## Mus musculus Fabp1, Fatty acid-binding protein, liver [P12710]

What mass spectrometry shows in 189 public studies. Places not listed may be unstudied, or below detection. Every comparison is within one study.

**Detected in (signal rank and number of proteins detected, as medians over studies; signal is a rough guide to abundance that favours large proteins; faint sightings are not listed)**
primary hepatocytes	no. 2 of 4900 (2 studies, 1 to 3)
liver	no. 6 of 4300 (100 studies, middle half 2 to 32)
hepatocytes	no. 6 of 3600 (6 studies, 1 to 220)
intestine	no. 16 of 6000 (4 studies, 1 to 41)
small intestine	no. 25 of 5200 (3 studies, 8 to 410)
jejunum	no. 120 of 5400 (3 studies, 4 to 130)
alveolar macrophages	no. 120 of 4000 (1 study)
subcutaneous adipose tissue	no. 190 of 6200 (2 studies, 150 to 220)
liver-recruited macrophages	no. 180 of 4600 (1 study)
visceral adipose tissue	no. 220 of 6300 (2 studies, 160 to 270)
urine	no. 110 of 1300 (2 studies, 110 to 120)
intestinal organoids	no. 240 of 4600 (3 studies, 16 to 1300)
small intestine epithelium	no. 260 of 4900 (1 study)
liver sinusoidal endothelial cells	no. 340 of 6500 (1 study)
aorta	no. 460 of 2500 (2 studies, 440 to 490)
subcutaneous white adipose tissue	no. 910 of 6900 (2 studies, 300 to 1500)
ileum	no. 460 of 1600 (1 study)
intestinal juice	no. 240 of 360 (1 study)
blood serum	no. 330 of 680 (2 studies, 320 to 340)
spinal cord	no. 760 of 3400 (2 studies, 230 to 1300)
neuroblastoma tumor	no. 1200 of 8200 (2 studies, 690 to 1800)
epididymal white adipose tissue	no. 950 of 4800 (5 studies, 81 to 3300)
gonadal white adipose tissue	no. 470 of 1000 (1 study)
skeletal muscle fibers	no. 640 of 1800 (1 study)
lung neutrophils	no. 1000 of 3800 (1 study)
quadriceps muscle	no. 1100 of 3600 (1 study)
reprogrammed hepatocytes	no. 1400 of 3800 (1 study)
skeletal muscle	no. 1500 of 3300 (4 studies, 1400 to 1900)
thoracic aorta	no. 2500 of 7900 (1 study)
inhibitory forebrain neurons	no. 1700 of 3800 (1 study)
kidney glomerulus	no. 2700 of 8800 (1 study)
diaphragm	no. 2300 of 6100 (1 study)
brown adipose tissue	no. 2200 of 5200 (4 studies, 910 to 2700)
kidney	no. 2500 of 6000 (9 studies, middle half 1800 to 2900)
lung tumor	no. 2600 of 5500 (1 study)
lung	no. 2700 of 5700 (11 studies, middle half 1400 to 3100)
stomach	no. 3400 of 7700 (1 study)
glomerulus	no. 3600 of 6100 (3 studies, 1200 to 4600)
kidney tubules	no. 3900 of 6600 (1 study)
thymus	no. 5000 of 7900 (2 studies, 4500 to 5500)

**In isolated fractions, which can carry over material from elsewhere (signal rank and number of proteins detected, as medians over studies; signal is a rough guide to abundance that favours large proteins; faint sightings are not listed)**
liver, membranes	no. 1 of 3500 (1 study)
liver, post-nuclear supernatant	no. 4 of 3800 (1 study)
hepatocytes, culture medium	no. 5 of 1400 (1 study)
primary hepatocytes, culture medium	no. 8 of 2900 (1 study)
liver, cytoplasm	no. 14 of 6600 (1 study)
liver, nuclear extract	no. 35 of 6500 (1 study)
liver, ribosomes	no. 10 of 280 (1 study)
blood serum, VLDL	no. 38 of 960 (1 study)
intestinal organoids, mitochondria	no. 90 of 2700 (1 study)
blood serum, LDL	no. 35 of 400 (1 study)
liver, nucleus	no. 98 of 2800 (1 study)
primary hepatocytes, insoluble fraction	no. 190 of 2200 (1 study)
blood serum, HDL	no. 110 of 610 (1 study)
liver, mitochondria	no. 230 of 1800 (8 studies, middle half 110 to 280)
liver, pericentric heterochromatin	no. 540 of 2100 (1 study)
liver, extracellular matrix	no. 740 of 2800 (1 study)
kidney, nuclear extract	no. 1600 of 7200 (1 study)

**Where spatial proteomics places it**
cytoplasm	liver

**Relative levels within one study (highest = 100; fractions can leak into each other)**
liver mitochondria 100, kidney mitochondria 3, brown adipose tissue mitochondria 2, heart mitochondria 2
liver 100, skeletal muscle 19, lung 17, heart 17, down to cerebellum 10
liver 100, kidney 5, brain 4
lung 100
liver 100, brain 5, kidney 2
liver 100, small intestine 7, heart 1, lung 1, down to spleen 1

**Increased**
5 days after Trypanosoma brucei brucei infection vs before infection, in haptoglobin-knockout mice, in blood plasma of haptoglobin-knockout mice: quantified only in Hp-/-, infected (n=4)
24 h starvation vs untreated, in cultured Kras-driven mouse cancer cells (PMXS vector control line): 1.9-fold (n=3)
differentiated enterocyte-like state (Wnt inhibition with IWP-2) vs crypt-like state (Wnt stimulation with CHIR99021), in mini-gut organoids grown from mouse Lgr5+ intestinal stem cells in Matrigel: 42-fold (n=3)
differentiated enterocyte-like state (Wnt inhibition with IWP-2) vs crypt-like state (Wnt stimulation with CHIR99021), in culture medium of mini-gut organoids grown from mouse Lgr5+ intestinal stem cells: 3.7-fold (n=2)
differentiated (Wnt inhibition, IWP-2) vs crypt-like (Wnt stimulation, CHIR99021), in mini-gut organoids grown in Matrigel from mouse Lgr5+ intestinal stem cells: 42-fold (n=3)
4 weeks vs 1 week of age, in kidney of C57BL/6J mice: quantified only in 4 weeks (n=10)
ischemia-reperfusion injury vs sham, both on methionine-deprived diet, in kidney of male mice: 2.5-fold (n=3)
hepatocyte GR knockout vs GFP control, fed at zeitgeber time 18, in liver of adult Nr3c1 fl/fl mice: 1.5-fold (n=6)
lanifibranor (30 mg/kg, 21 days) vs vehicle, in liver of female Lal-/- (lysosomal acid lipase-deficient) mice: 3.3-fold (n=4)
p62 S351A knock-in vs p62 wild type, both with hepatocyte Atg7 knockout, in cytoplasmic fraction of livers from 3-month-old C57BL/6 mice: 2.8-fold
p62 T352A knock-in vs p62 wild type, both with hepatocyte Atg7 knockout, in cytoplasmic fraction of livers from 3-month-old C57BL/6 mice: 3.1-fold
ACE2 knockout vs wild type, in liver of adult mice: 1.3-fold (n=4)
dietary restriction vs ad libitum feeding, in small intestinal crypts of young mice: 2.5-fold (n=4)

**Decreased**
high-fat diet vs regular chow diet, 6 months, in aorta of Ldlr-deficient mice: 1.9-fold (n=4)
LPS (48 h) vs unchallenged, wild type mice, in bronchoalveolar lavage fluid of mice: 45-fold
LPS (48 h) vs unchallenged, mannose receptor knockout mice, in bronchoalveolar lavage fluid of mice: 11-fold
Keap1 knockdown vs wild type, in mitochondria-enriched fractions from early-passage intestinal organoids of C57BL/6 mice: 2.1-fold (n=3)
Apc/Smad4 intestinal cancer cachexia vs wild-type littermates, females, in liver of C57BL/6N-background mice: 1.4-fold (n=2)
Apc/Smad4 intestinal cancer cachexia vs wild-type littermates, males, in liver of C57BL/6N-background mice: 1.9-fold (n=2)
SEKI melanoma xenograft cachexia vs tumour-free controls, females, in liver of BALB/c nude mice: 2.7-fold (n=2)
SEKI melanoma xenograft cachexia vs tumour-free controls, males, in liver of BALB/c nude mice: 2.7-fold (n=2)
CDAHFD vs regular chow, in liver of mice: 1.6-fold (n=6)
MC38 liver metastases vs intact liver, in decellularized and ECM-enriched liver of C57BL/6 mice: 1.9-fold (n=4)
CCl4 vs olive oil control, in liver of male C57BL/6 mice: 1.6-fold (n=3)
MYC-driven hepatocellular carcinoma (MYC on) vs normal liver (MYC off), in liver of LAP-tTA/tetO-MYC mice: 61-fold (n=9)
NRF1 knockout vs control, in liver of adult C57BL/6 mice: 1.7-fold (n=12)
hepatocyte Tsc1 knockout with RagA GTP vs wild type, in livers of adult female mice after 24 h fasting: 3.1-fold (n=4)
liver-specific Lonp1 knockout vs wild type, in liver of mice: 5.4-fold (n=3)
hepatocyte-specific Atg7 knockout vs control, in cytoplasmic fraction of livers from 3-month-old C57BL/6 mice: 3.5-fold
hepatocyte Atg7 knockout with p62 S351A vs control, in cytoplasmic fraction of livers from 3-month-old C57BL/6 mice: 1.5-fold
C26 tumour-bearing cachexia vs PBS control, both vehicle-treated, in liver of adult male CD2F1 mice: 2-fold (n=4)
long-acting glucagon analogue vs vehicle, chow diet, in liver of mice: 2.9-fold (n=4)
bleomycin-induced fibrosis at day 28 vs healthy day 0, in lung tissue of mice: 2.9-fold (n=4)
bleomycin (21 days) vs PBS, in wild type, in lung of adult C57BL/6J mice: 1.4-fold (n=3)

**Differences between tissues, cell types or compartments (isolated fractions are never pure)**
kidney vs liver, in Mus musculus mitochondria: 17-fold lower (n=5)
kidney vs liver, in Mus musculus ribosomes: quantified only in Liver (n=4)
kidney vs brain, in Mus musculus: 2.8-fold lower (n=2)
kidney vs liver, ZT4, in Mus musculus nuclear extract: 54-fold lower (n=3)
kidney vs liver, ZT7, in Mus musculus nuclear extract: 340-fold lower (n=3)
kidney vs liver, ZT10, in Mus musculus nuclear extract: 240-fold lower (n=3)
Lgr5-high cells vs Lgr5-low cells, in Mus musculus: 6.3-fold lower (n=12)
liver vs heart, in Mus musculus mitochondria: 56-fold higher (n=5)
liver vs kidney, in Mus musculus: 7.4-fold higher (n=4)
liver vs brain, in Mus musculus: 26-fold higher (n=2)
pericentric heterochromatin vs whole nuclei, liver, in Mus musculus liver: 8.2-fold lower (n=3)
liver vs brain, in Mus musculus: 19-fold higher (n=2)
lung vs kidney, in Mus musculus: quantified only in lung (n=3)
lung vs liver, ZT7, in Mus musculus nuclear extract: 91-fold lower (n=3)
lung vs liver, ZT10, in Mus musculus nuclear extract: 260-fold lower (n=3)

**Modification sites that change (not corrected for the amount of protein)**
S11 phosphorylation (P12710): long-acting glucagon analogue vs vehicle, chow diet, in liver of mice: 5.5-fold lower (n=4)